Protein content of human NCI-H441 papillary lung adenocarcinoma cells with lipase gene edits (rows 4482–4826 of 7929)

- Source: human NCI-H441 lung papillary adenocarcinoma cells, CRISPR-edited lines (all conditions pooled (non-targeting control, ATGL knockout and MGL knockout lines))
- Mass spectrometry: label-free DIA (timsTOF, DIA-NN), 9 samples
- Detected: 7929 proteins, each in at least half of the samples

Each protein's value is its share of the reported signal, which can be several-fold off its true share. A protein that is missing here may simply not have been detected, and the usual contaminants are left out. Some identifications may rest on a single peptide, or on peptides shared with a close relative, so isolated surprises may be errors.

RECQL5 (ATP-dependent DNA helicase Q5) [O94762]: 22 ppm; PPP1R21 (Protein phosphatase 1 regulatory subunit 21) [Q6ZMI0]: 22 ppm; PDPK1 (3-phosphoinositide-dependent protein kinase 1) [O15530]: 22 ppm; LRP10 (Low-density lipoprotein receptor-related protein 10) [Q7Z4F1]: 22 ppm; GCFC2 (Intron Large complex component GCFC2) [P16383]: 22 ppm; CC2D1B (Coiled-coil and C2 domain-containing protein 1B) [Q5T0F9]: 22 ppm; RIMOC1 (RAB7A-interacting MON1-CCZ1 complex subunit 1) [A6NDU8]: 22 ppm; UBR1 (E3 ubiquitin-protein ligase UBR1) [Q8IWV7]: 22 ppm; BPGM (Bisphosphoglycerate mutase) [P07738]: 22 ppm; VIRMA (Protein virilizer homolog) [Q69YN4]: 22 ppm; EPHB4 (Ephrin type-B receptor 4) [P54760]: 22 ppm; UBXN6 (UBX domain-containing protein 6) [Q9BZV1]: 22 ppm; MKLN1 (Muskelin) [Q9UL63]: 22 ppm; HCCS (Holocytochrome c-type synthase) [P53701]: 22 ppm; ZNF330 (Zinc finger protein 330) [Q9Y3S2]: 22 ppm; MED14 (Mediator of RNA polymerase II transcription subunit 14) [O60244]: 22 ppm; KDM5B (Lysine-specific demethylase 5B) [Q9UGL1]: 22 ppm; TLE5 (TLE family member 5) [Q08117]: 22 ppm; INTS11 (Integrator complex subunit 11) [Q5TA45]: 22 ppm; POLR2C (DNA-directed RNA polymerase II subunit RPB3) [P19387]: 22 ppm; PIGG (GPI ethanolamine phosphate transferase 2, catalytic subunit) [Q5H8A4]: 22 ppm; CDK12 (Cyclin-dependent kinase 12) [Q9NYV4]: 22 ppm; RBMX2 (RNA-binding motif protein, X-linked 2) [Q9Y388]: 22 ppm; SEPHS2 (Selenide, water dikinase 2) [Q99611]: 22 ppm; LMF2 (Lipase maturation factor 2) [Q9BU23]: 22 ppm; MAP1LC3B2/MAP1LC3B (Microtubule-associated protein 1 light chain 3 beta 2) [A6NCE7]: 22 ppm; CTNNBIP1 (Beta-catenin-interacting protein 1) [Q9NSA3]: 22 ppm.
HSPG2 (Basement membrane-specific heparan sulfate proteoglycan core protein) [P98160]: 22 ppm; TRAPPC4 (Trafficking protein particle complex subunit 4) [Q9Y296]: 22 ppm; PISD (Phosphatidylserine decarboxylase proenzyme, mitochondrial) [Q9UG56]: 22 ppm; HIRA (Protein HIRA) [P54198]: 22 ppm; CDC37L1 (Hsp90 co-chaperone Cdc37-like 1) [Q7L3B6]: 22 ppm; KCTD5 (BTB/POZ domain-containing protein KCTD5) [Q9NXV2]: 22 ppm; ATAD2 (ATPase family AAA domain-containing protein 2) [Q6PL18]: 22 ppm; CHKA (Choline kinase alpha) [P35790]: 22 ppm; HELZ (Probable helicase with zinc finger domain) [P42694]: 22 ppm; RUFY3 (Protein RUFY3) [Q7L099]: 22 ppm; CDC23 (Cell division cycle protein 23 homolog) [Q9UJX2]: 22 ppm; TOR1B (Torsin-1B) [O14657]: 22 ppm; ATPAF1 (ATP synthase mitochondrial F1 complex assembly factor 1) [Q5TC12]: 22 ppm; PI4KA (Phosphatidylinositol 4-kinase alpha) [P42356]: 22 ppm; SEMA3A (Semaphorin-3A) [Q14563]: 22 ppm; ZMYM4 (Zinc finger MYM-type protein 4) [Q5VZL5]: 22 ppm; MT-ND2 (NADH-ubiquinone oxidoreductase chain 2) [P03891]: 22 ppm, found in 8 of 9; SLC25A17 (Peroxisomal membrane protein PMP34) [O43808]: 22 ppm; NOTCH3 (Neurogenic locus notch homolog protein 3) [Q9UM47]: 22 ppm; PHF23 (PHD finger protein 23) [Q9BUL5]: 22 ppm; DNAL4 (Dynein axonemal light chain 4) [O96015]: 22 ppm, found in 8 of 9; ABI2 (Abl interactor 2) [Q9NYB9]: 22 ppm; FAM20B (Glycosaminoglycan xylosylkinase) [O75063]: 22 ppm; GPATCH4 (G patch domain-containing protein 4) [Q5T3I0]: 22 ppm; FYTTD1 (UAP56-interacting factor) [Q96QD9]: 22 ppm; NVL (Nuclear valosin-containing protein-like) [O15381]: 22 ppm; TMED3 (Transmembrane emp24 domain-containing protein 3) [Q9Y3Q3]: 22 ppm.
QSOX2 (Sulfhydryl oxidase 2) [Q6ZRP7]: 21 ppm; TSR2 (Pre-rRNA-processing protein TSR2 homolog) [Q969E8]: 21 ppm; NEDD1 (Protein NEDD1) [Q8NHV4]: 21 ppm; CNNM3 (Metal transporter CNNM3) [Q8NE01]: 21 ppm; ZGPAT (Zinc finger CCCH-type with G patch domain-containing protein) [Q8N5A5]: 21 ppm; PAM (Peptidyl-glycine alpha-amidating monooxygenase) [P19021]: 21 ppm; GON4L (GON-4-like protein) [Q3T8J9]: 21 ppm; FOXA1 (Hepatocyte nuclear factor 3-alpha) [P55317]: 21 ppm; TGS1 (Trimethylguanosine synthase) [Q96RS0]: 21 ppm; TRIM5 (Tripartite motif-containing protein 5) [Q9C035]: 21 ppm; PLEKHF2 (Pleckstrin homology domain-containing family F member 2) [Q9H8W4]: 21 ppm; CRYBG3 (Very large A-kinase anchor protein) [Q68DQ2]: 21 ppm; ALG6 (Dolichyl pyrophosphate Man9GlcNAc2 alpha-1,3-glucosyltransferase) [Q9Y672]: 21 ppm; SPIN1 (Spindlin-1) [Q9Y657]: 21 ppm; CRELD2 (Protein disulfide isomerase CRELD2) [Q6UXH1]: 21 ppm; FERMT1 (Fermitin family homolog 1) [Q9BQL6]: 21 ppm; BLOC1S4 (Biogenesis of lysosome-related organelles complex 1 subunit 4) [Q9NUP1]: 21 ppm; WDR89 (WD repeat-containing protein 89) [Q96FK6]: 21 ppm; GNG5 (Guanine nucleotide-binding protein G(I)/G(S)/G(O) subunit gamma-5) [P63218]: 21 ppm; FAM168A (Protein FAM168A) [Q92567]: 21 ppm; BOD1L1 (Biorientation of chromosomes in cell division protein 1-like 1) [Q8NFC6]: 21 ppm; LTBP3 (Latent-transforming growth factor beta-binding protein 3) [Q9NS15]: 21 ppm; SH3BP1 (SH3 domain-binding protein 1) [Q9Y3L3]: 21 ppm; GMNN (Geminin) [O75496]: 21 ppm; MED21 (Mediator of RNA polymerase II transcription subunit 21) [Q13503]: 21 ppm; TRAFD1 (TRAF-type zinc finger domain-containing protein 1) [O14545]: 21 ppm; TCF20 (Transcription factor 20) [Q9UGU0]: 21 ppm.
ASAP1 (Arf-GAP with SH3 domain, ANK repeat and PH domain-containing protein 1) [Q9ULH1]: 21 ppm; CTDNEP1 (CTD nuclear envelope phosphatase 1) [O95476]: 21 ppm; ACTR10 (Actin-related protein 10) [Q9NZ32]: 21 ppm; BLOC1S3 (Biogenesis of lysosome-related organelles complex 1 subunit 3) [Q6QNY0]: 21 ppm; NDE1 (Nuclear distribution protein nudE homolog 1) [Q9NXR1]: 21 ppm; PDCL (Phosducin-like protein) [Q13371]: 21 ppm; GYS1 (Glycogen [starch] synthase, muscle) [P13807]: 21 ppm; COL6A1 (Collagen alpha-1(VI) chain) [P12109]: 21 ppm; JRKL (Jerky protein homolog-like) [Q9Y4A0]: 21 ppm; CCZ1B/CCZ1 (Vacuolar fusion protein CCZ1 homolog B) [P86790]: 21 ppm; KIDINS220 (Kinase D-interacting substrate of 220 kDa) [Q9ULH0]: 21 ppm; DHX35 (Probable ATP-dependent RNA helicase DHX35) [Q9H5Z1]: 21 ppm; VPS33A (Vacuolar protein sorting-associated protein 33A) [Q96AX1]: 21 ppm; C4A (Complement C4-A) [P0C0L4]: 21 ppm; KIF15 (Kinesin-like protein KIF15) [Q9NS87]: 21 ppm; PHIP (PH-interacting protein) [Q8WWQ0]: 21 ppm; EDEM3 (ER degradation-enhancing alpha-mannosidase-like protein 3) [Q9BZQ6]: 21 ppm; PDE4DIP (Myomegalin) [Q5VU43]: 21 ppm; COX16 (Cytochrome c oxidase assembly protein COX16 homolog, mitochondrial) [Q9P0S2]: 21 ppm; COG2 (Conserved oligomeric Golgi complex subunit 2) [Q14746]: 21 ppm; ATM (Serine-protein kinase ATM) [Q13315]: 21 ppm; TRUB1 (Pseudouridylate synthase TRUB1) [Q8WWH5]: 21 ppm; BLOC1S5 (Biogenesis of lysosome-related organelles complex 1 subunit 5) [Q8TDH9]: 21 ppm; MISP (Mitotic interactor and substrate of PLK1) [Q8IVT2]: 21 ppm; CYREN (Cell cycle regulator of non-homologous end joining) [Q9BWK5]: 21 ppm; AUH (Methylglutaconyl-CoA hydratase, mitochondrial) [Q13825]: 21 ppm; DDX31 (ATP-dependent DNA helicase DDX31) [Q9H8H2]: 21 ppm.
AMACR (Alpha-methylacyl-CoA racemase) [Q9UHK6]: 21 ppm; SH3RF2 (E3 ubiquitin-protein ligase SH3RF2) [Q8TEC5]: 21 ppm; TASOR (Protein TASOR) [Q9UK61]: 21 ppm; ARHGAP29 (Rho GTPase-activating protein 29) [Q52LW3]: 21 ppm; PI4K2A (Phosphatidylinositol 4-kinase type 2-alpha) [Q9BTU6]: 21 ppm; MED12 (Mediator of RNA polymerase II transcription subunit 12) [Q93074]: 21 ppm; IL13RA1 (Interleukin-13 receptor subunit alpha-1) [P78552]: 21 ppm; TDRKH (Tudor and KH domain-containing protein) [Q9Y2W6]: 21 ppm; BBX (HMG box transcription factor BBX) [Q8WY36]: 21 ppm; POLR2I (DNA-directed RNA polymerase II subunit RPB9) [P36954]: 21 ppm; MRPL57 (Large ribosomal subunit protein mL63) [Q9BQC6]: 21 ppm; CDK4 (Cyclin-dependent kinase 4) [P11802]: 21 ppm; MORF4L1 (Mortality factor 4-like protein 1) [Q9UBU8]: 21 ppm; IFT22 (Intraflagellar transport protein 22 homolog) [Q9H7X7]: 21 ppm; INTS10 (Integrator complex subunit 10) [Q9NVR2]: 21 ppm; ATG2A (Autophagy-related protein 2 homolog A) [Q2TAZ0]: 21 ppm; POLR1E (DNA-directed RNA polymerase I subunit RPA49) [Q9GZS1]: 21 ppm; ZBTB7A (Zinc finger and BTB domain-containing protein 7A) [O95365]: 21 ppm; GPR107 (Protein GPR107) [Q5VW38]: 21 ppm; SENP3 (Sentrin-specific protease 3) [Q9H4L4]: 21 ppm; GLCCI1 (Glucocorticoid-induced transcript 1 protein) [Q86VQ1]: 21 ppm; PATZ1 (POZ-, AT hook-, and zinc finger-containing protein 1) [Q9HBE1]: 21 ppm; RIOX1 (Ribosomal oxygenase 1) [Q9H6W3]: 21 ppm; NGDN (Neuroguidin) [Q8NEJ9]: 21 ppm; ALAD (Delta-aminolevulinic acid dehydratase) [P13716]: 21 ppm; HLA-H (Putative HLA class I histocompatibility antigen, alpha chain H) [P01893]: 21 ppm; SNX17 (Sorting nexin-17) [Q15036]: 21 ppm.
OPLAH (5-oxoprolinase) [O14841]: 21 ppm; CABLES2 (CDK5 and ABL1 enzyme substrate 2) [Q9BTV7]: 21 ppm; RNF220 (E3 ubiquitin-protein ligase RNF220) [Q5VTB9]: 21 ppm; NME7 (Nucleoside diphosphate kinase homolog 7) [Q9Y5B8]: 21 ppm; PPP6R1 (Serine/threonine-protein phosphatase 6 regulatory subunit 1) [Q9UPN7]: 21 ppm; BRD3 (Bromodomain-containing protein 3) [Q15059]: 21 ppm; PSMG3 (Proteasome assembly chaperone 3) [Q9BT73]: 21 ppm; ATG16L1 (Autophagy-related protein 16-1) [Q676U5]: 21 ppm; KIAA1191 (Putative monooxygenase p33MONOX) [Q96A73]: 21 ppm; ZMIZ2 (Zinc finger MIZ domain-containing protein 2) [Q8NF64]: 21 ppm; JADE2 (E3 ubiquitin-protein ligase Jade-2) [Q9NQC1]: 21 ppm; ALG3 (Dol-P-Man:Man(5)GlcNAc(2)-PP-Dol alpha-1,3-mannosyltransferase) [Q92685]: 21 ppm; NSD3 (Histone-lysine N-methyltransferase NSD3) [Q9BZ95]: 21 ppm; MORC3 (MORC family CW-type zinc finger protein 3) [Q14149]: 21 ppm; ACBD5 (Acyl-CoA-binding domain-containing protein 5) [Q5T8D3]: 21 ppm; PNO1 (RNA-binding protein PNO1) [Q9NRX1]: 21 ppm; CLCC1 (Chloride channel CLIC-like protein 1) [Q96S66]: 21 ppm; BCL2L12 (Bcl-2-like protein 12) [Q9HB09]: 21 ppm; MGST3 (Glutathione S-transferase 3, mitochondrial) [O14880]: 21 ppm; JMY (Junction-mediating and -regulatory protein) [Q8N9B5]: 20 ppm; HSD17B8 ((3R)-3-hydroxyacyl-CoA dehydrogenase) [Q92506]: 20 ppm; PLSCR1 (Phospholipid scramblase 1) [O15162]: 20 ppm; OARD1 (ADP-ribose glycohydrolase OARD1) [Q9Y530]: 20 ppm; GHDC (GH3 domain-containing protein) [Q8N2G8]: 20 ppm, found in 8 of 9; STEAP3 (Metalloreductase STEAP3) [Q658P3]: 20 ppm; SKP2 (S-phase kinase-associated protein 2) [Q13309]: 20 ppm; MED4 (Mediator of RNA polymerase II transcription subunit 4) [Q9NPJ6]: 20 ppm.
DNTTIP1 (Deoxynucleotidyltransferase terminal-interacting protein 1) [Q9H147]: 20 ppm; NGLY1 (Peptide-N(4)-(N-acetyl-beta-glucosaminyl)asparagine amidase) [Q96IV0]: 20 ppm; AMOTL2 (Angiomotin-like protein 2) [Q9Y2J4]: 20 ppm; KIF20A (Kinesin-like protein KIF20A) [O95235]: 20 ppm; ZNF687 (Zinc finger protein 687) [Q8N1G0]: 20 ppm; DCAF1 (DDB1- and CUL4-associated factor 1) [Q9Y4B6]: 20 ppm; LRP6 (Low-density lipoprotein receptor-related protein 6) [O75581]: 20 ppm; N4BP1 (NEDD4-binding protein 1) [O75113]: 20 ppm; CDCA5 (Sororin) [Q96FF9]: 20 ppm; NBN (Nibrin) [O60934]: 20 ppm; INTS7 (Integrator complex subunit 7) [Q9NVH2]: 20 ppm; TWSG1 (Twisted gastrulation protein homolog 1) [Q9GZX9]: 20 ppm; SEC22A (Vesicle-trafficking protein SEC22a) [Q96IW7]: 20 ppm; C1orf198 (Uncharacterized protein C1orf198) [Q9H425]: 20 ppm; PKIB (cAMP-dependent protein kinase inhibitor beta) [Q9C010]: 20 ppm; DEF6 (Differentially expressed in FDCP 6 homolog) [Q9H4E7]: 20 ppm; CMC4 (Cx9C motif-containing protein 4) [P56277]: 20 ppm; GTF2E2 (Transcription initiation factor IIE subunit beta) [P29084]: 20 ppm; UQCC1 (Ubiquinol-cytochrome c reductase complex assembly factor 1) [Q9NVA1]: 20 ppm; ANAPC7 (Anaphase-promoting complex subunit 7) [Q9UJX3]: 20 ppm; CYBA (Cytochrome b-245 light chain) [P13498]: 20 ppm, found in 7 of 9; MAX (Protein max) [P61244]: 20 ppm; CCNY (Cyclin-Y) [Q8ND76]: 20 ppm; STAG1 (Cohesin subunit SA-1) [Q8WVM7]: 20 ppm; INTS5 (Integrator complex subunit 5) [Q6P9B9]: 20 ppm; APPL2 (DCC-interacting protein 13-beta) [Q8NEU8]: 20 ppm; ELP5 (Elongator complex protein 5) [Q8TE02]: 20 ppm.
HRAS (GTPase HRas) [P01112]: 20 ppm; GATC (Glutamyl-tRNA(Gln) amidotransferase subunit C, mitochondrial) [O43716]: 20 ppm; FOCAD (Focadhesin) [Q5VW36]: 20 ppm; IFRD2 (Interferon-related developmental regulator 2) [Q12894]: 20 ppm; SLC20A2 (Sodium-dependent phosphate transporter 2) [Q08357]: 20 ppm; EPN3 (Epsin-3) [Q9H201]: 20 ppm; SDF2 (Stromal cell-derived factor 2) [Q99470]: 20 ppm; RRM2B (Ribonucleoside-diphosphate reductase subunit M2 B) [Q7LG56]: 20 ppm; ZNF512 (Zinc finger protein 512) [Q96ME7]: 20 ppm; NCAPD3 (Condensin-2 complex subunit D3) [P42695]: 20 ppm; RIGI (Antiviral innate immune response receptor RIG-I) [O95786]: 20 ppm; EMSY (BRCA2-interacting transcriptional repressor EMSY) [Q7Z589]: 20 ppm; ACVR1 (Activin receptor type-1) [Q04771]: 20 ppm; MED16 (Mediator of RNA polymerase II transcription subunit 16) [Q9Y2X0]: 20 ppm; SH2B1 (SH2B adapter protein 1) [Q9NRF2]: 20 ppm; NOM1 (Nucleolar MIF4G domain-containing protein 1) [Q5C9Z4]: 20 ppm; PABIR2 (PABIR family member 2) [Q7Z309]: 20 ppm; TRIT1 (tRNA dimethylallyltransferase) [Q9H3H1]: 20 ppm; HERC2 (E3 ubiquitin-protein ligase HERC2) [O95714]: 20 ppm; HTT (Huntingtin) [P42858]: 20 ppm; CST6 (Cystatin-M) [Q15828]: 20 ppm; MCEE (Methylmalonyl-CoA epimerase, mitochondrial) [Q96PE7]: 20 ppm; EIF4EBP1 (Eukaryotic translation initiation factor 4E-binding protein 1) [Q13541]: 20 ppm; SERINC3 (Serine incorporator 3) [Q13530]: 20 ppm; POP5 (Ribonuclease P/MRP protein subunit POP5) [Q969H6]: 20 ppm; TAF6 (Transcription initiation factor TFIID subunit 6) [P49848]: 20 ppm; VAMP2 (Vesicle-associated membrane protein 2) [P63027]: 20 ppm.
MT-ATP8 (ATP synthase F(0) complex subunit 8) [P03928]: 20 ppm; PMF1 (Polyamine-modulated factor 1) [Q6P1K2]: 20 ppm; GDE1 (Glycerophosphodiester phosphodiesterase 1) [Q9NZC3]: 20 ppm; MLKL (Mixed lineage kinase domain-like protein) [Q8NB16]: 20 ppm; GINS2 (DNA replication complex GINS protein PSF2) [Q9Y248]: 20 ppm; PHF12 (PHD finger protein 12) [Q96QT6]: 20 ppm; BAZ2A (Bromodomain adjacent to zinc finger domain protein 2A) [Q9UIF9]: 20 ppm; FHIP1A (FHF complex subunit HOOK-interacting protein 1A) [Q05DH4]: 20 ppm; KIAA1143 (Uncharacterized protein KIAA1143) [Q96AT1]: 20 ppm; TXNDC15 (Thioredoxin domain-containing protein 15) [Q96J42]: 20 ppm; MRPL30 (Large ribosomal subunit protein uL30m) [Q8TCC3]: 20 ppm; HDAC8 (Histone deacetylase 8) [Q9BY41]: 20 ppm; RINT1 (RAD50-interacting protein 1) [Q6NUQ1]: 20 ppm; BAD (Bcl2-associated agonist of cell death) [Q92934]: 20 ppm; SYF2 (Pre-mRNA-splicing factor SYF2) [O95926]: 20 ppm; PIK3CB (Phosphatidylinositol 4,5-bisphosphate 3-kinase catalytic subunit beta isoform) [P42338]: 20 ppm; PLD2 (Phospholipase D2) [O14939]: 20 ppm; ASF1A (Histone chaperone ASF1A) [Q9Y294]: 20 ppm; DHX32 (Putative pre-mRNA-splicing factor ATP-dependent RNA helicase DHX32) [Q7L7V1]: 20 ppm; MED30 (Mediator of RNA polymerase II transcription subunit 30) [Q96HR3]: 20 ppm; ZC2HC1A (Zinc finger C2HC domain-containing protein 1A) [Q96GY0]: 20 ppm; LRRC41 (Leucine-rich repeat-containing protein 41) [Q15345]: 20 ppm; CD276 (CD276 antigen) [Q5ZPR3]: 20 ppm; RPTOR (Regulatory-associated protein of mTOR) [Q8N122]: 20 ppm; RAB32 (Ras-related protein Rab-32) [Q13637]: 20 ppm; PLD1 (Phospholipase D1) [Q13393]: 20 ppm; CXXC1 (CXXC-type zinc finger protein 1) [Q9P0U4]: 20 ppm.
TGOLN2 (Trans-Golgi network integral membrane protein 2) [O43493]: 20 ppm; ARFGEF3 (Brefeldin A-inhibited guanine nucleotide-exchange protein 3) [Q5TH69]: 20 ppm; EPG5 (Ectopic P granules protein 5 homolog) [Q9HCE0]: 20 ppm; PMM1 (Phosphomannomutase 1) [Q92871]: 20 ppm; FAM111B (Serine protease FAM111B) [Q6SJ93]: 20 ppm; DHRS3 (Short-chain dehydrogenase/reductase 3) [O75911]: 20 ppm; GPAT4 (Glycerol-3-phosphate acyltransferase 4) [Q86UL3]: 20 ppm; GPRIN1 (G protein-regulated inducer of neurite outgrowth 1) [Q7Z2K8]: 20 ppm; METTL14 (N(6)-adenosine-methyltransferase non-catalytic subunit METTL14) [Q9HCE5]: 20 ppm; POLR3A (DNA-directed RNA polymerase III subunit RPC1) [O14802]: 20 ppm; RPAP1 (RNA polymerase II-associated protein 1) [Q9BWH6]: 20 ppm; MTFR1 (Mitochondrial fission regulator 1) [Q15390]: 20 ppm; YTHDF1 (YTH domain-containing family protein 1) [Q9BYJ9]: 20 ppm; TAOK2 (Serine/threonine-protein kinase TAO2) [Q9UL54]: 20 ppm; CTTNBP2NL (CTTNBP2 N-terminal-like protein) [Q9P2B4]: 20 ppm; VIPAS39 (Spermatogenesis-defective protein 39 homolog) [Q9H9C1]: 20 ppm; LIMD1 (LIM domain-containing protein 1) [Q9UGP4]: 20 ppm; PIEZO1 (Piezo-type mechanosensitive ion channel component 1) [Q92508]: 20 ppm; POLR3K (DNA-directed RNA polymerase III subunit RPC10) [Q9Y2Y1]: 19 ppm; BECN1 (Beclin-1) [Q14457]: 19 ppm; SERINC1 (Serine incorporator 1) [Q9NRX5]: 19 ppm; RALGAPA1 (Ral GTPase-activating protein subunit alpha-1) [Q6GYQ0]: 19 ppm; DDB2 (DNA damage-binding protein 2) [Q92466]: 19 ppm; POLA1 (DNA polymerase alpha catalytic subunit) [P09884]: 19 ppm; CEMIP2 (Cell surface hyaluronidase CEMIP2) [Q9UHN6]: 19 ppm; UNC13B (Protein unc-13 homolog B) [O14795]: 19 ppm; MYL6B (Myosin light chain 6B) [P14649]: 19 ppm.
AEBP2 (Zinc finger protein AEBP2) [Q6ZN18]: 19 ppm; SPECC1L (Cytospin-A) [Q69YQ0]: 19 ppm; ACP2 (Lysosomal acid phosphatase) [P11117]: 19 ppm; MSRA (Mitochondrial peptide methionine sulfoxide reductase) [Q9UJ68]: 19 ppm; ZBTB8OS (Protein archease) [Q8IWT0]: 19 ppm; TIMM29 (Mitochondrial import inner membrane translocase subunit Tim29) [Q9BSF4]: 19 ppm; DSN1 (Kinetochore-associated protein DSN1 homolog) [Q9H410]: 19 ppm; DHTKD1 (2-oxoadipate dehydrogenase complex component E1) [Q96HY7]: 19 ppm; PPP1R18 (Phostensin) [Q6NYC8]: 19 ppm; PARP9 (Protein mono-ADP-ribosyltransferase PARP9) [Q8IXQ6]: 19 ppm; OSMR (Oncostatin-M-specific receptor subunit beta) [Q99650]: 19 ppm; ZBTB33 (Transcriptional regulator Kaiso) [Q86T24]: 19 ppm; PHYKPL (5-phosphohydroxy-L-lysine phospho-lyase) [Q8IUZ5]: 19 ppm; STX3 (Syntaxin-3) [Q13277]: 19 ppm; NAF1 (H/ACA ribonucleoprotein complex non-core subunit NAF1) [Q96HR8]: 19 ppm; MIDEAS (Mitotic deacetylase-associated SANT domain protein) [Q6PJG2]: 19 ppm; TANK (TRAF family member-associated NF-kappa-B activator) [Q92844]: 19 ppm; USP19 (Ubiquitin carboxyl-terminal hydrolase 19) [O94966]: 19 ppm; SDHAF3 (Succinate dehydrogenase assembly factor 3, mitochondrial) [Q9NRP4]: 19 ppm; POLR3G (DNA-directed RNA polymerase III subunit RPC7) [O15318]: 19 ppm; VPS26C (Vacuolar protein sorting-associated protein 26C) [O14972]: 19 ppm; KEAP1 (Kelch-like ECH-associated protein 1) [Q14145]: 19 ppm; TRAPPC8 (Trafficking protein particle complex subunit 8) [Q9Y2L5]: 19 ppm; CHEK1 (Serine/threonine-protein kinase Chk1) [O14757]: 19 ppm; OTULINL (Inactive ubiquitin thioesterase OTULINL) [Q9NUU6]: 19 ppm, found in 8 of 9; COQ6 (Ubiquinone biosynthesis monooxygenase COQ6, mitochondrial) [Q9Y2Z9]: 19 ppm; DHX8 (ATP-dependent RNA helicase DHX8) [Q14562]: 19 ppm.
ATG101 (Autophagy-related protein 101) [Q9BSB4]: 19 ppm; MRPS24 (Small ribosomal subunit protein uS3m) [Q96EL2]: 19 ppm; TNRC6A (Trinucleotide repeat-containing gene 6A protein) [Q8NDV7]: 19 ppm, found in 8 of 9; TOR1A (Torsin-1A) [O14656]: 19 ppm; HEATR5B (HEAT repeat-containing protein 5B) [Q9P2D3]: 19 ppm; CAMKK2 (Calcium/calmodulin-dependent protein kinase kinase 2) [Q96RR4]: 19 ppm; SLC39A7 (Zinc transporter SLC39A7) [Q92504]: 19 ppm; CSNK1E (Casein kinase I isoform epsilon) [P49674]: 19 ppm; COBLL1 (Cordon-bleu protein-like 1) [Q53SF7]: 19 ppm; SPEN (Msx2-interacting protein) [Q96T58]: 19 ppm; ENGASE (Cytosolic endo-beta-N-acetylglucosaminidase) [Q8NFI3]: 19 ppm; CGAS (Cyclic GMP-AMP synthase) [Q8N884]: 19 ppm; TMCO4 (Transmembrane and coiled-coil domain-containing protein 4) [Q5TGY1]: 19 ppm; ATN1 (Atrophin-1) [P54259]: 19 ppm; ARHGAP12 (Rho GTPase-activating protein 12) [Q8IWW6]: 19 ppm; ACAD10 (Acyl-CoA dehydrogenase family member 10) [Q6JQN1]: 19 ppm; CENPU (Centromere protein U) [Q71F23]: 19 ppm; TMEM128 (Transmembrane protein 128) [Q5BJH2]: 19 ppm; MLLT1 (Protein ENL) [Q03111]: 19 ppm; MAN1A2 (Mannosyl-oligosaccharide 1,2-alpha-mannosidase IB) [O60476]: 19 ppm; MTMR2 (Phosphatidylinositol-3,5-bisphosphate 3-phosphatase MTMR2) [Q13614]: 19 ppm; CTDP1 (RNA polymerase II subunit A C-terminal domain phosphatase) [Q9Y5B0]: 19 ppm; CEP85 (Centrosomal protein of 85 kDa) [Q6P2H3]: 19 ppm; VGLL4 (Transcription cofactor vestigial-like protein 4) [Q14135]: 19 ppm; ZDHHC5 (Palmitoyltransferase ZDHHC5) [Q9C0B5]: 19 ppm; PLPP6 (Polyisoprenoid diphosphate/phosphate phosphohydrolase PLPP6) [Q8IY26]: 19 ppm; PHRF1 (PHD and RING finger domain-containing protein 1) [Q9P1Y6]: 19 ppm.
LPGAT1 (Acyl-CoA:lysophosphatidylglycerol acyltransferase 1) [Q92604]: 19 ppm; HS2ST1 (Heparan sulfate 2-O-sulfotransferase 1) [Q7LGA3]: 19 ppm; NMRK1 (Nicotinamide riboside kinase 1) [Q9NWW6]: 19 ppm; TRAPPC11 (Trafficking protein particle complex subunit 11) [Q7Z392]: 19 ppm; GRHL1 (Grainyhead-like protein 1 homolog) [Q9NZI5]: 19 ppm; PCCA (Propionyl-CoA carboxylase alpha chain, mitochondrial) [P05165]: 19 ppm; ZNF428 (Zinc finger protein 428) [Q96B54]: 19 ppm; CASP9 (Caspase-9) [P55211]: 19 ppm; REPS1 (RalBP1-associated Eps domain-containing protein 1) [Q96D71]: 19 ppm; SLC9A6 (Sodium/hydrogen exchanger 6) [Q92581]: 19 ppm; COMMD10 (COMM domain-containing protein 10) [Q9Y6G5]: 19 ppm; CCDC127 (Coiled-coil domain-containing protein 127) [Q96BQ5]: 19 ppm; TSEN34 (tRNA-splicing endonuclease subunit Sen34) [Q9BSV6]: 19 ppm; PCNT (Pericentrin) [O95613]: 19 ppm; ATP6V1D (V-type proton ATPase subunit D) [Q9Y5K8]: 19 ppm; KDM4A (Lysine-specific demethylase 4A) [O75164]: 19 ppm; DST (Dystonin) [Q03001]: 19 ppm; VPS50 (Syndetin) [Q96JG6]: 19 ppm; SMC6 (Structural maintenance of chromosomes protein 6) [Q96SB8]: 19 ppm; TAF9B (Transcription initiation factor TFIID subunit 9B) [Q9HBM6]: 19 ppm; SCNN1A (Epithelial sodium channel subunit alpha) [P37088]: 19 ppm.